**Macaca fascicularis RTCA (RNA 3'-terminal phosphate cyclase)**

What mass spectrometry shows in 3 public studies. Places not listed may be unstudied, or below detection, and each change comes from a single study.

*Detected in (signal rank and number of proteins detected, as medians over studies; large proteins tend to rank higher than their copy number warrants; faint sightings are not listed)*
- spinal cord — rank 1600 of 5200 (1 study)
- cerebral cortex — rank 2000 of 5300 (1 study)
- liver — rank 2400 of 4300 (1 study)

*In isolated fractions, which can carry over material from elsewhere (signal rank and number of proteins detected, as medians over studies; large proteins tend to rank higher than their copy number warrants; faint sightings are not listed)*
- cerebral cortex, synaptosomes — rank 2000 of 7900 (1 study)